# Escherichia coli argT – Lysine/arginine/ornithine-binding periplasmic protein

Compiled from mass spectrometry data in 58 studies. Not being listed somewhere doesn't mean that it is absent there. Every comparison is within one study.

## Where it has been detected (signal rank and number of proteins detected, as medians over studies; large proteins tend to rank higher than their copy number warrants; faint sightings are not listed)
* biofilm — rank 130 of 2100 (2 studies, 110 to 150)
* adhered cells — rank 200 of 1000 (1 study)
* cultured cells — rank 350 of 1800 (50 studies, middle half 210 to 630)
* cultured cells (Escherichia coli with Piromyces finnis) — rank 480 of 1600 (1 study)
* cultured cells (Escherichia coli with Escherichia phage hildybeyeler) — rank 810 of 2400 (1 study)
* cultured cells (Escherichia coli with Escherichia virus T7) — rank 1100 of 2700 (1 study)

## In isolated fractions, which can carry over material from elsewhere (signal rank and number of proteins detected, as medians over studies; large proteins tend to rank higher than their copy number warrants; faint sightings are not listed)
* cultured cells, insoluble fraction — rank 260 of 2100 (1 study)
* colony biofilm, outer membrane and extracellular matrix — rank 170 of 610 (1 study)
* culture medium (Escherichia phage lambda with Escherichia coli) — rank 300 of 1500 (1 study)
* cultured cells, soluble fraction — rank 450 of 2100 (1 study)
* cultured cells, protein aggregates — rank 580 of 2400 (1 study)

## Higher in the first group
* carbon starvation (4 h in M9 salts without carbon) vs exponential growth in LB [Escherichia coli K-12 cultures grown in LB]: 2.7-fold (n=2)
* rpoB H526Y mutant vs wild type [Escherichia coli MG1655 cultures grown to mid-log phase]: 2.2-fold (n=3)
* relA spoT double mutant vs wild type [Escherichia coli MG1655 cultures grown to mid-log phase]: 1.7-fold (n=3)
* sdsR deletion vs wild type [Escherichia coli K-12 MG1655 cells grown in Gutnick minimal medium and nitrogen-starved for 24 h]: 1.5-fold (n=3)
* 5x rnpA49 amplification vs rnpA49 parent, both at 30 C [Escherichia coli K-12 MG1655 cultures]: 1.3-fold (n=2)
* evolved K4Me1 vs K4e parental strain, during mevalonate production [engineered formatotrophic Escherichia coli K4 strains carrying the mevalonate pathway plasmid]: 1.9-fold (n=4)
* K4M* strain vs K4e parental strain [engineered formatotrophic Escherichia coli K4 strains]: 2.2-fold (n=3)
* evolved K4Me1 vs K4e parental strain [engineered formatotrophic Escherichia coli K4 strains]: 3-fold (n=3)
* evolved K4Me2 vs K4e parental strain [engineered formatotrophic Escherichia coli K4 strains]: 3.2-fold (n=3)

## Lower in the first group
* TMN-selected variant TMN_2 vs parental strain, both water controls [biofilms of Escherichia coli variant TMN_2 derived from strain Ec1655 vs biofilms of Escherichia coli strain Ec1655]: 1.9-fold (n=4)
* pta mutant vs wild type [Escherichia coli cells]: 1.9-fold (n=3)
* editing-deficient IleRS vs wild-type IleRS, both with clpB deletion and valine added [Escherichia coli K-12 cells]: 1.7-fold (n=4)
* valine added vs no addition, editing-deficient IleRS with clpB deletion [Escherichia coli K-12 cells]: 1.6-fold (n=4)
* valine added vs no addition, editing-deficient IleRS [Escherichia coli K-12 cells]: 1.6-fold (n=4)
* periplasmic hGH production (DsbA signal peptide) vs empty vector [Escherichia coli W3110 Δrha cells carrying a rhamnose-inducible expression vector, grown in LB]: 18-fold (n=3)
* periplasmic hGH production (OmpA signal peptide) vs empty vector [Escherichia coli W3110 Δrha cells carrying a rhamnose-inducible expression vector, grown in LB]: 21-fold (n=3)
* periplasmic hGH production (PhoA signal peptide) vs empty vector [Escherichia coli W3110 Δrha cells carrying a rhamnose-inducible expression vector, grown in LB]: 5.4-fold (n=3)
* 90 min outgrowth vs stationary phase (0 min) [Escherichia coli K-12 cells growing in LB]: 4-fold (n=2)
* early stationary phase vs exponential phase [Escherichia coli K-12 DH5α cells grown in M9LB medium]: 1.3-fold (n=3)
* lon E240K suppressor vs rnpA49 parent, both at 30 C [Escherichia coli K-12 MG1655 cultures]: 2-fold (n=2)
* lon E240K suppressor vs rnpA49 parent, both at 40 C [Escherichia coli K-12 MG1655 cultures]: 2.1-fold (n=2)
* glucose plus casamino acids vs glucose only, wild type [Escherichia coli BW25113 cells grown in M9 minimal medium]: 6.2-fold (n=3)
* glucose plus casamino acids vs glucose only, argR deletion [Escherichia coli BW25113 cells grown in M9 minimal medium]: 4.5-fold (n=3)
* glucose plus casamino acids vs glucose only, strain LY177 [Escherichia coli cells grown in M9 minimal medium]: 8.2-fold (n=3)
* tolC ybjP double deletion vs wild type, exponential phase [Escherichia coli BW25113 cells grown in Mueller Hinton broth, exponential phase]: 5.3-fold (n=3)
* tolC ybjP double deletion vs wild type, stationary phase [Escherichia coli BW25113 cells grown in Mueller Hinton broth, stationary phase]: 2.5-fold (n=3)